# Danio rerio lgals9l3, Galectin

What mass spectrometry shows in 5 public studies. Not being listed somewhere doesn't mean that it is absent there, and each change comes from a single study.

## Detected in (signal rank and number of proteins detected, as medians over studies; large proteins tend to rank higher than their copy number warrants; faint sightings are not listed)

* PAC2 cells: rank 1300 of 6400 (1 study)
* atrium: rank 1400 of 5300 (1 study)
* ventricle: rank 1700 of 5000 (1 study)
* larva: rank 3000 of 6000 (1 study)
* larval trunk: rank 3000 of 5700 (1 study)
* liver: rank 3100 of 5200 (1 study)

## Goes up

* zebrafish PAC2 embryonic cell line cultured cells; day 28 (late stationary phase) vs day 4 (early exponential phase): 1.9× (n=3)